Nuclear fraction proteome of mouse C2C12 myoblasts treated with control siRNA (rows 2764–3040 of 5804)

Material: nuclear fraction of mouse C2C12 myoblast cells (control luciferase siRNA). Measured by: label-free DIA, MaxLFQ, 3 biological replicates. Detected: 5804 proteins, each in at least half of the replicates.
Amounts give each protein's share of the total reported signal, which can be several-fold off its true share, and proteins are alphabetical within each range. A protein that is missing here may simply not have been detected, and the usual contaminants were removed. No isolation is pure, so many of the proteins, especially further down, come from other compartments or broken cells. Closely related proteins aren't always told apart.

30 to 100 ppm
Aacs Acetoacetyl-CoA synthetase	known location: cytoplasm and cytosol
Aak1 AP2-associated protein kinase 1	known location: cell membrane and membrane
Aar2 Protein AAR2 homolog
Acsl4 Long-chain-fatty-acid--CoA ligase 4	known location: mitochondrion and peroxisome
Adnp2 Activity-dependent neuroprotector homeobox protein 2	known location: nucleus
Ahcyl1 S-adenosylhomocysteine hydrolase-like protein 1	known location: endoplasmic reticulum and cytoplasm
Ahsa2 Activator of 90 kDa heat shock protein ATPase homolog 2
Aip AH receptor-interacting protein	known location: cytoplasm
Aldh7a1 Alpha-aminoadipic semialdehyde dehydrogenase	known location: cytoplasm and cytosol
Alg10b Dol-P-Glc:Glc(2)Man(9)GlcNAc(2)-PP-Dol alpha-1,2-glucosyltransferase	known location: endoplasmic reticulum
Alkbh5 RNA demethylase ALKBH5	known location: nucleus
Ank3 Ankyrin-3	known location: cytoplasm and cytoskeleton
Apeh Acylamino-acid-releasing enzyme	known location: cytoplasm
Arhgap21 Rho GTPase-activating protein 21	known location: Golgi and cell junction
Arhgef1 Rho guanine nucleotide exchange factor 1	known location: cytoplasm and membrane
Arid5b AT-rich interactive domain-containing protein 5B	known location: nucleus
Ash1l Histone-lysine N-methyltransferase ASH1L	known location: nucleus and cell junction
Atp2c1 Calcium-transporting ATPase type 2C member 1	known location: Golgi
Atp5me ATP synthase F(0) complex subunit e, mitochondrial	known location: mitochondrion
Atxn10 Ataxin-10	known location: cytoplasm and perinuclear region
Aup1 Lipid droplet-regulating VLDL assembly factor AUP1	known location: endoplasmic reticulum and lipid droplet
Aurka Aurora kinase A	known location: cytoplasm and cytoskeleton
B3GNT2 N-acetyllactosaminide beta-1,3-N-acetylglucosaminyltransferase 2	known location: Golgi
Banf1 Barrier-to-autointegration factor	known location: nucleus and chromosome
Bard1 BRCA1-associated RING domain protein 1	known location: nucleus and cytoplasm
Brca1 Breast cancer type 1 susceptibility protein homolog	known location: nucleus and chromosome
Brms1 Breast cancer metastasis-suppressor 1 homolog	known location: nucleus and cytoplasm
Ca8 Carbonic anhydrase-related protein
Ccdc174 Coiled-coil domain-containing protein 174	known location: nucleus
Ccnc Cyclin-C	known location: nucleus
Ccnt2 Cyclin-T2	known location: cytoplasm and perinuclear region
Cdh2 Cadherin-2	known location: cell membrane and sarcolemma
Cenpp Centromere protein P	known location: nucleus and chromosome
Chtf18 Chromosome transmission fidelity protein 18 homolog	known location: nucleus
Cisd2 CDGSH iron-sulfur domain-containing protein 2	known location: endoplasmic reticulum and mitochondrion
Clk4 Dual specificity protein kinase CLK4	known location: nucleus
Cnnm4 Metal transporter CNNM4	known location: cell membrane
Cntrob Centrobin	known location: cytoplasm and cytoskeleton
Col3a1 Collagen alpha-1(III) chain	known location: secreted and extracellular space
Col5a1 Collagen alpha-1(V) chain	known location: secreted and extracellular space
Comt Catechol O-methyltransferase	known location: cytoplasm and cell membrane
Cpne1 Copine-1	known location: nucleus and cytoplasm
Cwc25 Pre-mRNA-splicing factor CWC25 homolog	known location: nucleus
Cyrib CYFIP-related Rac1 interactor B	known location: membrane and mitochondrion
Dap3 Small ribosomal subunit protein mS29	known location: mitochondrion
Dcaf5 DDB1- and CUL4-associated factor 5
Ddah2 Putative hydrolase DDAH2	known location: cytoplasm and mitochondrion
Ddi2 Protein DDI1 homolog 2	known location: cytoplasm and cytosol
Dlx3 Homeobox protein DLX-3	known location: nucleus and cytoplasm
Dnajb1 DnaJ homolog subfamily B member 1	known location: cytoplasm and nucleus
Dnmt3a DNA (cytosine-5)-methyltransferase 3A	known location: nucleus and chromosome
Dnpep Aspartyl aminopeptidase	known location: cytoplasm
Dpp3 Dipeptidyl peptidase 3	known location: cytoplasm and cytosol
Dyrk1a Dual specificity tyrosine-phosphorylation-regulated kinase 1A	known location: nucleus
Ece1 Endothelin-converting enzyme 1	known location: cell membrane
Egr1 Early growth response protein 1	known location: nucleus and cytoplasm
Eif2b3 Eukaryotic translation initiation factor 2B, subunit 3
Epc1 Enhancer of polycomb homolog 1	known location: nucleus and cytoplasm
Erp44 Endoplasmic reticulum resident protein 44	known location: endoplasmic reticulum
Esco1 N-acetyltransferase ESCO1	known location: nucleus and chromosome
Ess2 Splicing factor ESS-2 homolog	known location: nucleus
Exoc3 Exocyst complex component 3	known location: cytoplasm and perinuclear region
Exoc4 Exocyst complex component 4	known location: midbody and midbody ring
Fam20c Extracellular serine/threonine protein kinase FAM20C	known location: Golgi and secreted
Fam3a Protein FAM3A	known location: secreted
Farsa Phenylalanine--tRNA ligase alpha subunit	known location: cytoplasm
Fbxo38 F-box only protein 38	known location: cytoplasm and cytosol
Fcho2 F-BAR domain only protein 2	known location: membrane and clathrin-coated pit
Fryl FRY-like transcription coactivator
Gan Gigaxonin	known location: cytoplasm and cytoskeleton
Gipc1 PDZ domain-containing protein GIPC1	known location: cytoplasm and membrane
Gls Glutaminase kidney isoform, mitochondrial	known location: mitochondrion and cytoplasm
Gmpr2 GMP reductase 2
Gosr2 Golgi SNAP receptor complex member 2	known location: Golgi and endoplasmic reticulum
Grtp1 Growth hormone-regulated TBC protein 1
Gstm1 Glutathione S-transferase Mu 1	known location: cytoplasm
Gtf2f2 General transcription factor IIF subunit 2	known location: nucleus
Gtpbp1 GTP-binding protein 1	known location: cytoplasm
Hadh Hydroxyacyl-coenzyme A dehydrogenase, mitochondrial	known location: mitochondrion and nucleus
Hccs Holocytochrome c-type synthase	known location: mitochondrion and membrane
Hgsnat Heparan-alpha-glucosaminide N-acetyltransferase	known location: lysosome
Hmgcs1 Hydroxymethylglutaryl-CoA synthase, cytoplasmic	known location: cytoplasm
Hsd17b10 3-hydroxyacyl-CoA dehydrogenase type-2	known location: mitochondrion
Hspbp1 Hsp70-binding protein 1
Iffo2 Intermediate filament family orphan 2
Igfbp5 Insulin-like growth factor-binding protein 5	known location: secreted and cytoplasm
Ipo9 Importin-9	known location: cytoplasm and nucleus
Itga5 Integrin alpha-5	known location: cell membrane and cell junction
Itsn1 Intersectin-1	known location: endomembrane system and synapse
Kat2b Histone acetyltransferase KAT2B	known location: nucleus and cytoplasm
Kdm5c Lysine-specific demethylase 5C	known location: nucleus
Keap1 Kelch-like ECH-associated protein 1	known location: cytoplasm and nucleus
Kif23 Kinesin-like protein KIF23	known location: nucleus and cytoplasm
Klhdc2 Kelch domain-containing protein 2	known location: nucleus
Kmt2c Histone-lysine N-methyltransferase 2C	known location: nucleus
Knop1 Lysine-rich nucleolar protein 1	known location: nucleus and nucleolus
Lcor Ligand-dependent corepressor
Letm1 Mitochondrial proton/calcium exchanger protein	known location: mitochondrion
Lig1 DNA ligase 1	known location: nucleus
Lrif1 Ligand-dependent nuclear receptor-interacting factor 1	known location: chromosome and nucleus
Lrrc8a Volume-regulated anion channel subunit LRRC8A	known location: cell membrane and lysosome
Mbtd1 MBT domain-containing protein 1	known location: nucleus and chromosome
Meioc Meiosis-specific coiled-coil domain-containing protein MEIOC	known location: cytoplasm and nucleus
Mettl3 N(6)-adenosine-methyltransferase catalytic subunit METTL3	known location: nucleus and cytoplasm
Mfsd10 Major facilitator superfamily domain-containing protein 10	known location: nucleus and cell membrane
Mgat4b Alpha-1,3-mannosyl-glycoprotein 4-beta-N-acetylglucosaminyltransferase B	known location: Golgi
Mkrn2 E3 ubiquitin-protein ligase makorin-2	known location: cytoplasm and nucleus
Mrpl1 Large ribosomal subunit protein uL1m	known location: mitochondrion
Mrpl15 Large ribosomal subunit protein uL15m	known location: mitochondrion
Mrpl4 Large ribosomal subunit protein uL4m	known location: mitochondrion
Mrpl44 Large ribosomal subunit protein mL44	known location: mitochondrion
Mrps7 Small ribosomal subunit protein uS7m	known location: mitochondrion
Mrs2 Magnesium transporter MRS2 homolog, mitochondrial	known location: mitochondrion
Msl2 E3 ubiquitin-protein ligase MSL2	known location: nucleus and chromosome
Myorg Myogenesis-regulating glycosidase	known location: nucleus and endoplasmic reticulum
Nln Neurolysin, mitochondrial	known location: mitochondrion and cytoplasm
Npat Protein NPAT	known location: nucleus
Nsdhl Sterol-4-alpha-carboxylate 3-dehydrogenase, decarboxylating	known location: endoplasmic reticulum and lipid droplet
Nt5c3a Cytosolic 5'-nucleotidase 3A	known location: cytoplasm
Nt5dc2 5'-nucleotidase domain-containing 2
Ntmt1 N-terminal Xaa-Pro-Lys N-methyltransferase 1	known location: nucleus
Numb Protein numb homolog	known location: cell membrane and endosome membrane
Odr4 Protein odr-4 homolog	known location: membrane
Ogfod3 2-oxoglutarate and iron-dependent oxygenase domain-containing protein 3	known location: membrane
Osbpl11 Oxysterol-binding protein-related protein 11	known location: late endosome membrane and Golgi
Osbpl1a Oxysterol-binding protein-related protein 1	known location: late endosome
Osbpl3 Oxysterol-binding protein-related protein 3	known location: endoplasmic reticulum and cytoplasm
Osbpl5 Oxysterol-binding protein-related protein 5	known location: endoplasmic reticulum
P3h4 Endoplasmic reticulum protein SC65	known location: endoplasmic reticulum
Pak2 Serine/threonine-protein kinase PAK 2	known location: cytoplasm and nucleus
Pdcd7 Programmed cell death protein 7	known location: nucleus
Pdcl3 Phosducin-like protein 3	known location: cytoplasm and perinuclear region
Pdgfrb Platelet-derived growth factor receptor beta	known location: cell membrane and cytoplasmic vesicle
Pex3 Peroxisomal biogenesis factor 3	known location: peroxisome
Pgm2 Phosphopentomutase	known location: cytoplasm and cytosol
Phka2 Phosphorylase b kinase regulatory subunit alpha, liver isoform	known location: cell membrane
Pigh Phosphatidylinositol N-acetylglucosaminyltransferase subunit H	known location: cytoplasm
Pitpna Phosphatidylinositol transfer protein alpha isoform	known location: cytoplasm and nucleus
Pkp2 Plakophilin-2	known location: nucleus and cell junction
Plin3 Perilipin-3	known location: lipid droplet and endosome membrane
Pmpca Mitochondrial-processing peptidase subunit alpha	known location: mitochondrion
Pola1 DNA polymerase alpha catalytic subunit	known location: nucleus and cytoplasm
Pold1 DNA polymerase delta catalytic subunit	known location: nucleus
Pold3 DNA polymerase delta subunit 3	known location: cytoplasm and nucleus
Polr3b DNA-directed RNA polymerase III subunit RPC2	known location: nucleus and cytoplasm
Ppp1r12c Protein phosphatase 1 regulatory subunit 12C	known location: cytoplasm and cytoskeleton
Ppp2r5e Serine/threonine-protein phosphatase 2A 56 kDa regulatory subunit epsilon isoform	known location: cytoplasm
Prdx4 Peroxiredoxin-4	known location: cytoplasm and endoplasmic reticulum
Prkacb cAMP-dependent protein kinase catalytic subunit beta	known location: cytoplasm and cell membrane
Prrx2 Paired mesoderm homeobox protein 2	known location: nucleus
Ptpa Serine/threonine-protein phosphatase 2A activator	known location: cytoplasm and nucleus
Pwwp2a PWWP domain-containing protein 2A	known location: nucleus
Q922M7 Ashwin	known location: nucleus
Q9D937 Uncharacterized protein C11orf98 homolog
Rab11fip5 Rab11 family-interacting protein 5	known location: cytoplasm and recycling endosome membrane
Rab23 Ras-related protein Rab-23	known location: cell membrane and cytoplasm
Rab5b Ras-related protein Rab-5B	known location: cell membrane and early endosome membrane
Rab8b Ras-related protein Rab-8B	known location: cell membrane and cytoplasmic vesicle
Rere Arginine-glutamic acid dipeptide repeats protein	known location: nucleus and pml body
Rlf Rearranged L-myc fusion sequence
Rlim E3 ubiquitin-protein ligase RLIM	known location: nucleus
Rock2 Rho-associated protein kinase 2	known location: cytoplasm and cell membrane
Rsbn1 Lysine-specific demethylase 9	known location: nucleus
Scyl2 SCY1-like protein 2	known location: cytoplasmic vesicle and clathrin-coated vesicle
Sdhc Succinate dehydrogenase cytochrome b560 subunit, mitochondrial	known location: mitochondrion
Sec23b Protein transport protein Sec23B	known location: cytoplasmic vesicle and copii-coated vesicle membrane
Sec24d Sec24-related gene family, member D (S. cerevisiae)
Senp2 Sentrin-specific protease 2	known location: nucleus and nuclear pore complex
Senp5 Sentrin-specific protease 5	known location: nucleus and nucleolus
Sephs1 Selenide, water dikinase 1	known location: cell membrane and nucleus
Serinc1 Serine incorporator 1	known location: endoplasmic reticulum
Serpinb1a Leukocyte elastase inhibitor A	known location: secreted and cytoplasm
Serpinb2 Plasminogen activator inhibitor 2, macrophage	known location: cytoplasm and secreted
Sfmbt1 Scm-like with four MBT domains protein 1	known location: nucleus
Slc25a30 Kidney mitochondrial carrier protein 1	known location: mitochondrion
Slc38a2 Sodium-coupled neutral amino acid symporter 2	known location: cell membrane
Slc9a1 Sodium/hydrogen exchanger 1	known location: cell membrane and basolateral cell membrane
Smc6 Structural maintenance of chromosomes protein 6	known location: nucleus and chromosome
Snx5 Sorting nexin-5	known location: endosome and early endosome
Sod2 Superoxide dismutase [Mn], mitochondrial	known location: mitochondrion
Sp2 Transcription factor Sp2	known location: nucleus
Spats2 Spermatogenesis-associated serine-rich protein 2	known location: cytoplasm
Spg7 Mitochondrial inner membrane m-AAA protease component paraplegin	known location: mitochondrion
Stam2 Signal transducing adapter molecule 2	known location: cytoplasm and early endosome membrane
Stat2 Signal transducer and activator of transcription 2	known location: cytoplasm and nucleus
Stim1 Stromal interaction molecule 1	known location: cell membrane and endoplasmic reticulum
Stk24 Serine/threonine-protein kinase 24	known location: cytoplasm and nucleus
Strip1 Striatin-interacting protein 1	known location: cytoplasm
Stx7 Syntaxin-7	known location: early endosome membrane
Supt7l STAGA complex 65 subunit gamma	known location: nucleus
Sync Syncoilin	known location: cytoplasm and perinuclear region
Tfdp1 Transcription factor Dp-1	known location: nucleus and cytoplasm
Tfe3 Transcription factor E3	known location: cytoplasm and cytosol
Top3b DNA topoisomerase 3-beta-1
Tpp2 Tripeptidyl-peptidase 2	known location: cytoplasm and nucleus
Trim3 Tripartite motif-containing protein 3	known location: cytoplasm and early endosome
Trim56 E3 ubiquitin-protein ligase TRIM56	known location: cytoplasm
Trir Telomerase RNA component interacting RNase
Tsg101 Tumor susceptibility gene 101 protein	known location: cytoplasm and early endosome membrane
Tspyl2 Testis-specific Y-encoded-like protein 2	known location: nucleus and cytoplasm
Tubgcp4 Gamma-tubulin complex component 4	known location: cytoplasm and cytoskeleton
Uba2 SUMO-activating enzyme subunit 2	known location: cytoplasm and nucleus
Usp12 Ubiquitin carboxyl-terminal hydrolase 12	known location: nucleus and cytoplasm
Usp6nl USP6 N-terminal-like protein	known location: Golgi and cytoplasmic vesicle
Utp14b U3 small nucleolar RNA-associated protein 14 homolog B	known location: nucleus and nucleolus
Utp25 U3 small nucleolar RNA-associated protein 25 homolog	known location: nucleus and nucleolus
Utp4 U3 small nucleolar RNA-associated protein 4 homolog	known location: nucleus and nucleolus
Vcam1 Vascular cell adhesion protein 1	known location: cell membrane and secreted
Vcan Versican core protein	known location: secreted and extracellular space
Vma21 Vacuolar ATPase assembly integral membrane protein Vma21	known location: endoplasmic reticulum and cytoplasmic vesicle
Vps11 Vacuolar protein sorting-associated protein 11 homolog	known location: late endosome membrane and lysosome
Vwa5a von Willebrand factor A domain-containing protein 5A
Wrap53 Telomerase Cajal body protein 1	known location: nucleus and cajal body
Wwp2 NEDD4-like E3 ubiquitin-protein ligase WWP2	known location: nucleus
Zbtb1 Zinc finger and BTB domain-containing protein 1	known location: nucleus and nucleoplasm
Zbtb2 Zinc finger and BTB domain-containing 2
Zc3h3 Zinc finger CCCH domain-containing protein 3	known location: nucleus
Zcrb1 Zinc finger CCHC-type and RNA-binding motif-containing protein 1	known location: nucleus and nucleoplasm
Zfp169 Zinc finger protein 169
Zfp444 Zinc finger protein 444
Zfp617 Zfp617 protein
Zfp955a Zinc finger protein 422, related sequence 1
Zfp971 Zinc finger protein 971
Zgpat Zinc finger CCCH-type with G patch domain-containing protein	known location: nucleus
Znf524 Zinc finger protein 524	known location: nucleus
Znf800 Zinc finger protein 800	known location: nucleus
Zw10 Centromere/kinetochore protein zw10 homolog	known location: cytoplasm and endoplasmic reticulum

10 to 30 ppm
Aco1 Cytoplasmic aconitate hydratase	known location: cytoplasm and cytosol
Bgn Biglycan	known location: secreted and extracellular space
Cdr2l Cerebellar degeneration-related protein 2-like
Cndp2 Cytosolic non-specific dipeptidase	known location: cytoplasm
Creb5 Cyclic AMP-responsive element-binding protein 5	known location: nucleus
Cstb Cystatin-B	known location: cytoplasm
Dnajb6 DnaJ homolog subfamily B member 6	known location: cytoplasm and perinuclear region
Dnajc3 DnaJ homolog subfamily C member 3	known location: endoplasmic reticulum
Fancd2 Fanconi anemia group D2 protein homolog	known location: nucleus
Fbxo22 F-box only protein 22	known location: cytoplasm and myofibril
Fhl3 Four and a half LIM domains protein 3	known location: nucleus and cytoplasm
Gltp Glycolipid transfer protein	known location: cytoplasm
Gm7072 Predicted gene 7072
Gspt1 Eukaryotic peptide chain release factor GTP-binding subunit ERF3A
Gtf2h2 General transcription factor IIH subunit 2	known location: nucleus
Hpcal1 Hippocalcin-like protein 1	known location: membrane
Islr Immunoglobulin superfamily containing leucine-rich repeat protein	known location: secreted
Jund Transcription factor JunD	known location: nucleus
Ldhb L-lactate dehydrogenase B chain	known location: cytoplasm and mitochondrion
Metap2 Methionine aminopeptidase 2	known location: cytoplasm
Mical1 [F-actin]-monooxygenase MICAL1	known location: cytoplasm and cytoskeleton
Mlf2 Myeloid leukemia factor 2	known location: cytoplasm and nucleus
Mrpl13 Large ribosomal subunit protein uL13m	known location: mitochondrion
Mrps9 Small ribosomal subunit protein uS9m	known location: mitochondrion
Naa15 N-alpha-acetyltransferase 15, NatA auxiliary subunit	known location: cytoplasm and nucleus
Nfatc1 Nuclear factor of activated T-cells, cytoplasmic 1	known location: cytoplasm and nucleus
Nlrx1 NLR family member X1	known location: mitochondrion
Papss1 Bifunctional 3'-phosphoadenosine 5'-phosphosulfate synthase 1
Pclo Protein piccolo	known location: presynaptic active zone
Pdcd10 Programmed cell death protein 10	known location: cytoplasm and Golgi
Pign GPI ethanolamine phosphate transferase 1	known location: endoplasmic reticulum
Pigq Phosphatidylinositol N-acetylglucosaminyltransferase subunit Q	known location: membrane
Plxnb2 Plexin-B2	known location: cell membrane
Ppp6c Serine/threonine-protein phosphatase 6 catalytic subunit	known location: mitochondrion and cytoplasm
Rftn2 Raftlin-2	known location: cell membrane
Serpinb9b R86
Slc26a2 Sulfate transporter	known location: cell membrane and apical cell membrane
Slc38a10 Solute carrier family 38 member 10	known location: membrane
Slc44a2 Choline transporter-like protein 2	known location: cell membrane and mitochondrion
Smc5 Structural maintenance of chromosomes protein 5	known location: nucleus and chromosome
Snta1 Alpha-1-syntrophin	known location: cell membrane and sarcolemma
Syt13 Synaptotagmin-13	known location: cytoplasmic vesicle membrane
Topbp1 DNA topoisomerase 2-binding protein 1	known location: nucleus and chromosome
Uba3 NEDD8-activating enzyme E1 catalytic subunit
Wdr6 tRNA (34-2'-O)-methyltransferase regulator WDR6	known location: cytoplasm
Wls Protein wntless homolog	known location: Golgi and cytoplasmic vesicle membrane
Zcchc24 Zinc finger CCHC domain-containing protein 24
Zdhhc17 Palmitoyltransferase ZDHHC17	known location: Golgi and cytoplasmic vesicle membrane
Zfp384 Zinc finger protein 384
Zfpl1 Zinc finger protein-like 1	known location: Golgi